# Mus musculus Rdh14 (Retinol dehydrogenase 14)

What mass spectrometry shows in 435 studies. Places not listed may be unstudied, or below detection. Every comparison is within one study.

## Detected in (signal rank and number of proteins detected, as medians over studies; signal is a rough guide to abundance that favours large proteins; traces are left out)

- small intestine epithelium [rank 980 of 4900 (1 study)]
- cardiomyocytes [rank 930 of 3900 (2 studies, 550 to 1300)]
- colon epithelium (Mus musculus with Citrobacter rodentium) [rank 1300 of 6300 (1 study)]
- right ventricle [rank 1200 of 4800 (4 studies, 1000 to 1500)]
- left atrium [rank 1200 of 5300 (2 studies, 940 to 1600)]
- right atrium [rank 1300 of 5500 (2 studies, 1000 to 1600)]
- left ventricle [rank 1200 of 4700 (6 studies, 960 to 1600)]
- thalamus [rank 1800 of 8800 (1 study)]
- skeletal muscle fibers [rank 830 of 1800 (1 study)]
- heart left ventricle [rank 1300 of 4600 (4 studies, 990 to 1600)]
- intestinal epithelial cells [rank 1700 of 7300 (1 study)]
- gonadal white adipocytes [rank 1700 of 7600 (1 study)]
- forebrain excitatory neurons [rank 1400 of 4700 (1 study)]
- hippocampal neurons [rank 1700 of 7300 (2 studies, 1600 to 1800)]
- soleus muscle [rank 1400 of 4800 (5 studies, 560 to 2100)]
- cultured hippocampal neurons [rank 1400 of 4400 (1 study)]
- cancer-associated fibroblasts [rank 1500 of 5500 (1 study)]
- kidney glomerulus [rank 1900 of 8800 (1 study)]
- kidney tubules [rank 1700 of 6100 (2 studies, 1600 to 1700)]
- heart infarct border zone [rank 1100 of 2900 (1 study)]
- colon (Mus musculus with Citrobacter rodentium) [rank 1500 of 4700 (1 study)]
- dentate gyrus [rank 1300 of 3800 (2 studies, 1300 to 1400)]
- nucleus accumbens [rank 1300 of 3600 (2 studies, 1200 to 1500)]
- tendon [rank 1100 of 2300 (1 study)]
- colon epithelial cells [rank 1800 of 6800 (3 studies, 1700 to 2300)]
- cerebellum [rank 1800 of 6600 (5 studies, 1400 to 2200)]
- adipose tissue [rank 1900 of 6500 (1 study)]
- thoracic aorta [rank 2100 of 7900 (1 study)]
- hippocampus [rank 1600 of 4500 (35 studies, middle half 1400 to 1900)]
- gastric epithelial cells [rank 1600 of 4400 (1 study)]
- brain endothelial cells [rank 1600 of 4300 (5 studies, 810 to 2800)]
- prefrontal cortex [rank 1800 of 5600 (4 studies, 1400 to 2400)]
- cortex [rank 1800 of 5400 (2 studies, 1400 to 2200)]
- liver-recruited macrophages [rank 1600 of 4600 (1 study)]
- splenic red pulp macrophages [rank 1900 of 6400 (1 study)]
- cerebral cortex [rank 1800 of 5600 (12 studies, middle half 1300 to 2200)]
- heart [rank 1600 of 4000 (28 studies, middle half 1400 to 1700)]
- primary neurons [rank 2400 of 9200 (1 study)]
- hepatocytes [rank 2100 of 7100 (2 studies, 2000 to 2300)]
- mixed forebrain culture [rank 1500 of 3300 (1 study)]
- striatum [rank 1900 of 5700 (7 studies, 1400 to 2900)]
- kidney [rank 1800 of 5100 (26 studies, middle half 1400 to 2100)]
- olfactory bulb [rank 1600 of 3600 (3 studies, 1500 to 1700)]
- quadriceps muscle [rank 1800 of 4700 (2 studies, 1100 to 2500)]
- diaphragm [rank 2100 of 6100 (1 study)]
- skeletal muscle [rank 1600 of 3800 (9 studies, middle half 1400 to 1900)]
- Ba/F3 cells [rank 1900 of 4900 (1 study)]
- stomach [rank 2300 of 7700 (3 studies, 2200 to 2800)]
- brown adipose tissue [rank 1800 of 4600 (9 studies, middle half 1600 to 2100)]
- ventral tegmental area [rank 1600 of 3200 (1 study)]
- triceps brachii muscle [rank 1200 of 2000 (1 study)]
- cerebral microvessels [rank 1300 of 2300 (1 study)]
- spinal cord [rank 2000 of 5300 (2 studies, 1800 to 2200)]
- corpus callosum [rank 2000 of 5100 (2 studies)]
- brain [rank 2100 of 5400 (39 studies, middle half 1800 to 2200)]
- hypothalamus [rank 2200 of 6300 (5 studies, 930 to 2900)]
- alveolar type 2 cells [rank 1700 of 3700 (1 study)]
- oocytes [rank 1900 of 4700 (2 studies, 1900 to 2000)]
- mesangial cells [rank 1700 of 3500 (1 study)]
- microglia [rank 2200 of 6100 (8 studies, middle half 1800 to 2700)]
- gonadal adipose tissue [rank 2300 of 6400 (1 study)]
- kidney (Mus musculus with Mouse kidney parvovirus) [rank 1300 of 2100 (1 study)]
- proximal colon [rank 2200 of 5900 (1 study)]
- hippocampal graft (Homo sapiens with Mus musculus) [rank 2500 of 7600 (1 study)]
- cortical neurons [rank 2200 of 5800 (6 studies, 2000 to 3000)]
- naive CD4+ T cells [rank 1900 of 4200 (2 studies, 1500 to 2300)]
- fibroblasts [rank 2600 of 7900 (1 study)]
- distal colon [rank 2300 of 6000 (1 study)]
- late 2-cell embryo [rank 2100 of 5200 (2 studies, 2000 to 2200)]
- sperm [rank 1900 of 4200 (3 studies, 1800 to 2300)]
- large intestine [rank 2600 of 7300 (1 study)]
- epididymal white adipose tissue [rank 2200 of 5500 (4 studies, 1200 to 3100)]
- pancreas [rank 2700 of 7400 (2 studies, 2100 to 3300)]
- late 1-cell embryo [rank 2200 of 5200 (2 studies, 2100 to 2400)]
- glomerulus [rank 2000 of 4200 (5 studies, 1300 to 2600)]
- paw skin [rank 2600 of 6900 (2 studies, 2300 to 2900)]
- hippocampal CA pyramidal cell layer [rank 1900 of 3800 (1 study)]
- ovary [rank 2600 of 6900 (2 studies, 1400 to 3800)]
- subcutaneous adipose tissue [rank 2500 of 6200 (2 studies, 2400 to 2500)]
- peritoneal macrophages [rank 2600 of 6800 (1 study)]
- ileum [rank 2500 of 6100 (1 study)]
- dorsal root ganglion [rank 2800 of 7900 (3 studies, 2500 to 2800)]
- MII oocytes [rank 2300 of 5200 (2 studies)]
- neural retina [rank 2500 of 6200 (2 studies, 2200 to 2900)]
- gastrocnemius muscle [rank 2000 of 3800 (4 studies, 1600 to 2500)]
- B cells [rank 2200 of 4700 (2 studies, 1900 to 2500)]
- intestine [rank 2800 of 7600 (3 studies, 2600 to 4400)]
- C2C12 myotubes [rank 2000 of 3800 (3 studies, 550 to 2100)]
- marginal zone B cells [rank 2300 of 4900 (1 study)]
- splenic marginal zone B cells [rank 2300 of 4900 (1 study)]
- sciatic nerve [rank 2700 of 6700 (4 studies, 2300 to 3600)]
- visceral adipose tissue [rank 2600 of 6300 (2 studies, 2500 to 2700)]
- muscle [rank 2000 of 3500 (2 studies, 1700 to 2200)]
- pancreatic islets [rank 2800 of 7200 (4 studies, 1700 to 3600)]
- frontal cortex [rank 2500 of 5400 (2 studies, 2000 to 2900)]
- peritoneal mast cells [rank 2300 of 4700 (1 study)]
- retina [rank 2300 of 4800 (7 studies, 120 to 4300)]
- liver [rank 2500 of 5300 (62 studies, middle half 2200 to 3000)]
- dentate gyrus granule cell layer [rank 2100 of 3700 (1 study)]
- subcutaneous white adipose tissue [rank 2700 of 6100 (3 studies, 2600 to 3200)]
- calvarial osteoblasts [rank 2400 of 4800 (1 study)]
- cortical thymic epithelial cells [rank 1900 of 2900 (1 study)]
- CD8+ T cells [rank 2900 of 6800 (6 studies, 640 to 4200)]
- colon [rank 2800 of 6100 (6 studies, 1600 to 4900)]
- brainstem [rank 2500 of 5000 (2 studies, 2100 to 2900)]
- Purkinje cells [rank 1800 of 2600 (1 study)]
- spleen B cells [rank 2800 of 5900 (2 studies, 2400 to 3100)]
- tibialis anterior muscle [rank 2000 of 3000 (1 study)]
- rectus femoris muscle [rank 1900 of 2700 (1 study)]
- Paneth cells [rank 2500 of 4600 (1 study)]
- lung [rank 2900 of 6300 (13 studies, middle half 2100 to 3400)]
- sublingual gland [rank 2300 of 3900 (1 study)]
- Paneth cells (Mus musculus with Salmonella enterica) [rank 2500 of 4600 (1 study)]
- B16-F10 cells [rank 3200 of 7400 (1 study)]
- submandibular gland [rank 2300 of 3900 (1 study)]
- astrocytes [rank 2900 of 6200 (1 study)]
- activated CD4+ T cells [rank 2600 of 4600 (2 studies, 2200 to 2900)]
- pericytes [rank 2700 of 5000 (1 study)]
- testis [rank 3100 of 6600 (6 studies, 2500 to 4900)]
- cultured microglia [rank 3200 of 7000 (1 study)]
- liver sinusoidal endothelial cells [rank 3100 of 6500 (1 study)]
- nucleus pulposus [rank 2500 of 4300 (1 study)]
- forebrain [rank 3400 of 7600 (1 study)]
- cortico-hippocampal neurons [rank 2500 of 4000 (1 study)]
- inhibitory forebrain neurons [rank 2400 of 3800 (1 study)]
- spleen [rank 3200 of 6600 (9 studies, middle half 2700 to 3700)]
- cortical cultures [rank 2600 of 4200 (1 study)]
- round spermatids [rank 3200 of 6100 (2 studies, 2900 to 3400)]
- circle of Willis [rank 2600 of 4000 (1 study)]
- spinal cord macrophages [rank 3700 of 8400 (1 study)]
- cortical cultures (Mus musculus with Human alphaherpesvirus 1) [rank 2600 of 4100 (1 study)]
- LLC cells [rank 3000 of 5500 (1 study)]
- spinal cord stem cell cultures [rank 3600 of 7700 (1 study)]
- podocytes [rank 3000 of 5500 (2 studies, 2000 to 4000)]
- Th2 cells [rank 3500 of 7200 (1 study)]
- glomerular endothelial cells [rank 2600 of 4000 (1 study)]
- embryo head [rank 3600 of 7400 (1 study)]
- pancreatic epithelial cells [rank 3100 of 5400 (1 study)]
- primary hepatocytes [rank 2900 of 4900 (2 studies, 2800 to 3100)]
- B16 cells [rank 3100 of 5600 (1 study)]
- glomeruli [rank 4200 of 9700 (1 study)]
- cortical neurons (Mus musculus with West Nile virus) [rank 2900 of 4800 (1 study)]
- MIN6 cells [rank 3900 of 8300 (1 study)]
- thymus [rank 3800 of 7900 (2 studies, 3600 to 3900)]
- liver endothelial cells [rank 2700 of 4100 (1 study)]
- jejunum [rank 3700 of 7600 (2 studies, 3300 to 4200)]
- peritoneal exudate cells [rank 3000 of 4700 (1 study)]
- mIMCD3 cells [rank 3200 of 5400 (1 study)]
- cortical astrocytes [rank 3600 of 6500 (1 study)]
- cardiac outflow tract [rank 3500 of 6200 (1 study)]
- lung fibroblasts [rank 3800 of 7100 (1 study)]
- J774A.1 cells [rank 3400 of 5900 (1 study)]
- CD4+ T cells [rank 3800 of 7200 (4 studies, 2900 to 5000)]
- bone marrow-derived macrophages [rank 3500 of 6200 (7 studies, 2300 to 4200)]
- activated B cells [rank 4000 of 7800 (2 studies, 3800 to 4100)]
- mast cells [rank 3700 of 6600 (1 study)]
- embryonic fibroblasts [rank 3800 of 6800 (8 studies, middle half 3700 to 4200)]
- spermatogonia [rank 3600 of 5900 (2 studies, 2900 to 4300)]
- neural stem cells [rank 3800 of 6500 (2 studies, 2600 to 5100)]
- spinal cord neural stem cells [rank 3500 of 5400 (1 study)]
- MH22a cells [rank 3800 of 6300 (1 study)]
- primary myoblasts [rank 3800 of 6000 (1 study)]
- C2C12 cells [rank 3800 of 6100 (2 studies, 3300 to 4300)]
- RAW264.7 cells [rank 3900 of 6200 (1 study)]
- AML cells [rank 3700 of 5600 (1 study)]
- bone marrow [rank 4400 of 7600 (2 studies, 4300 to 4500)]
- IMG microglial cells [rank 4400 of 7700 (2 studies, 4100 to 4700)]
- tenocytes [rank 4000 of 6200 (1 study)]
- BV-2 cells [rank 4600 of 8100 (1 study)]
- small cell lung cancer cells [rank 3900 of 5700 (1 study)]
- immortalized bone marrow-derived macrophages [rank 4100 of 6300 (1 study)]
- γδT17 cells [rank 4000 of 6100 (1 study)]
- small intestine [rank 4400 of 6900 (1 study)]
- forearm bone [rank 4400 of 6400 (1 study)]
- N9 microglia [rank 4400 of 6300 (1 study)]
- spermatocytes [rank 4700 of 7000 (1 study)]
- NIH-3T3 cells [rank 4700 of 6800 (1 study)]
- ML-1 cells [rank 4900 of 7000 (1 study)]
- Hepa 1-6 cells [rank 5200 of 7800 (1 study)]
- hepatoma cells [rank 5700 of 8600 (1 study)]

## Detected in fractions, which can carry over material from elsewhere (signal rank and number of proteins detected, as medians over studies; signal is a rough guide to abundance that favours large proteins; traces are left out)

- heart, mitochondria [rank 440 of 3000 (1 study)]
- hippocampus, autophagic vesicles [rank 360 of 1800 (1 study)]
- spleen, integral membranes [rank 540 of 2200 (1 study)]
- hippocampus, synaptosomes [rank 860 of 4900 (4 studies, 820 to 1500)]
- urinary bladder, integral membranes [rank 550 of 1800 (1 study)]
- hippocampus, P2 membrane fraction [rank 770 of 2900 (1 study)]
- brown adipose tissue, mitochondria [rank 950 of 4300 (1 study)]
- heart left ventricle, soluble fraction [rank 920 of 3800 (1 study)]
- brain, membranes [rank 1100 of 4300 (2 studies, 990 to 1100)]
- cerebral cortex, synaptosomes [rank 1300 of 6400 (2 studies, 890 to 1800)]
- brain, extracellular vesicles [rank 1000 of 3700 (1 study)]
- brain microvessels, microvascular fragments [rank 1800 of 9100 (1 study)]
- heart, membranes [rank 1300 of 4900 (1 study)]
- cerebral cortex, synaptoneurosomes [rank 1900 of 8600 (1 study)]
- bone marrow, membranes [rank 2200 of 8500 (1 study)]

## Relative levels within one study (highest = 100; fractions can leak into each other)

- mesangial cells 100, podocytes 64, glomerular endothelial cells 38
- kidney 100, lung 50, spleen 25, thymus 16
- late 1-cell embryo 100, 4-cell embryo 97, late 2-cell embryo 93, 8-cell embryo 91, down to blastocyst 39
- microglia 100, cultured microglia 82, BV-2 cells 25
- brain 100, heart 82, stomach 68, kidney 68, down to bone marrow 23
- fractions of 4T1 cells: 2800 g pellet 100, blebbisomes 70, large extracellular vesicles 40, motile vesicles 28, down to small extracellular vesicles 11

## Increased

- splenic B cells from Cd23-cre mice activated for 24 h on CD40L-expressing feeder cells with IL-4 | Eif4a1 knockout vs wild type | 1.5x (n=3)
- splenic follicular B cells from mice, sorted and activated in culture with anti-IgM and IL-4 for 24 h | Myc knockout vs control | 1.6x (n=3)
- primary B cells from mouse lymph nodes | MYCi361 vs untreated, both activated | 1.9x (n=3)
- membrane fraction of bone marrow cells from INR leukemic mice co-cultured with bone marrow endothelial cells | Compound 27 Elovl1 inhibitor (7 days) vs vehicle | 1.7x (n=3)
- brain of C57BL/6J mice | 4 weeks vs 1 week of age | 1.6x (n=9)
- mouse embryonic fibroblasts and early iPSC colonies during reprogramming with Yamanaka factors | CYLD-deficient vs wild-type, day 3 of reprogramming | 1.7x (n=3)
- mini-gut organoids grown from mouse Lgr5+ intestinal stem cells in Matrigel | differentiated enterocyte-like state (Wnt inhibition with IWP-2) vs crypt-like state (Wnt stimulation with CHIR99021) | 1.8x (n=3)
- mini-gut organoids grown in Matrigel from mouse Lgr5+ intestinal stem cells | differentiated (Wnt inhibition, IWP-2) vs crypt-like (Wnt stimulation, CHIR99021) | 1.8x (n=3)
- kidney of C57BL/6J mice | 4 weeks vs 1 week of age | 2x (n=10)
- Slc33a1 knockout KPK mouse lung cancer cells | Slc33a1 knockout with empty vector vs Slc33a1 cDNA add-back | 1.4x (n=3)
- liver of male C57BL/6 mice | NPLC0393 vs no NPLC0393, both with CCl4 | 1.6x (n=3)
- liver of mice | liver-specific Lonp1 knockout vs wild type | 1.8x (n=3)
- cytoplasmic fraction of livers from 3-month-old C57BL/6 mice | hepatocyte-specific Atg7 knockout vs control | 1.8x
- cytoplasmic fraction of livers from 3-month-old C57BL/6 mice | hepatocyte Atg7 knockout with p62 S351A vs control | 1.7x
- pancreatic islets of female mice | beta-cell Vps41 knockout vs floxed control | 1.6x (n=3)
- mouse RAW264.7 macrophage cell line | IL-4 (48 h) vs untreated | quantified only in M2 IL-4 (n=3, technical repeats)
- sorted male germ cells from mouse testis | zygotene vs leptotene spermatocytes | 1.7x (n=3)
- spleen of C57BL/6J mice | 4 weeks vs 1 week of age | 1.6x (n=10)
- subcutaneous white adipose tissue of male C57BL/6J mice | cold (5 °C) vs thermoneutral (30 °C), 3 weeks | 1.7x (n=5)

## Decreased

- primary B cells from mouse lymph nodes, activated in culture | LPS + IL-4 stimulation vs naive | 2x (n=3)
- primary B cells from mouse lymph nodes | activated vs naive | 3.8x (n=3)
- CD19+ B cells sorted from lymph nodes of adult C57BL/6 mice | LPS and IL-4 (24 h) vs naive | 2.4x (n=3)
- B cells purified from lymph nodes of adult C57BL/6 mice | anti-CD40 + IL-4 (40 h) vs naive | 2.4x (n=3)
- B cells purified from lymph nodes of adult C57BL/6 mice | anti-IgM (40 h) vs naive | 2.6x (n=3)
- B cells purified from lymph nodes of adult C57BL/6 mice | anti-IgM + anti-CD40 (40 h) vs naive | 3.6x (n=3)
- B cells purified from lymph nodes of adult C57BL/6 mice | anti-IgM + anti-CD40 + IL-4 (40 h) vs naive | 3.4x (n=3)
- B cells purified from lymph nodes of adult C57BL/6 mice | anti-IgM + IL-4 (40 h) vs naive | 3.3x (n=3)
- CD8+ T cells from wild-type mice | CD3/CD28 stimulation for 48 h vs not stimulated, Foxk1 knockout | 2.8x (n=4)
- EpCAM+ colonic epithelial cells sorted from distal colon of C57BL/6 mice | wild-type C. rodentium-attached cells (6 dpi) vs uninfected | 1.4x (n=3)
- mouse embryonic fibroblasts and early iPSC colonies during reprogramming with Yamanaka factors | day 3 vs day 0 of reprogramming, wild-type | 1.6x (n=3)
- heart tissue of mice | heterozygous Chchd10 mutant knock-in vs wild type | 1.7x (n=4)
- NP-40 soluble fraction of left ventricles of 14-17 week old mice | Rbm20 P635L knock-in vs wild type | 1.3x (n=6)
- NP-40 soluble fraction of left ventricles of 14-17 week old mice | Rbm20 R636Q knock-in vs wild type | 1.4x (n=6)
- kidney of adult mice | unilateral ureteral obstruction vs sham operation | 2.9x (n=5)

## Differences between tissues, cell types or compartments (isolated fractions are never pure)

- Mus musculus | isolated brain endothelial cells vs full brain tissue | 1.7x lower (n=4)
- Mus musculus synaptic membranes | cerebellum vs hippocampus, males | 2.6x lower (n=4)
- Mus musculus nuclear extract | kidney vs liver, ZT10 | 1.7x higher (n=3)
- Mus musculus | liver vs brain | 1.5x lower (n=2)
- Mus musculus | lung vs kidney | 2.3x lower (n=3)
- Mus musculus | mesangial cells vs endothelial cells | 2.3x higher (n=5)
- Mus musculus | sorted mast cells vs total peritoneal exudate cells | 2.2x higher (n=6)
- Mus musculus | thymus vs spleen | 1.7x lower (n=3)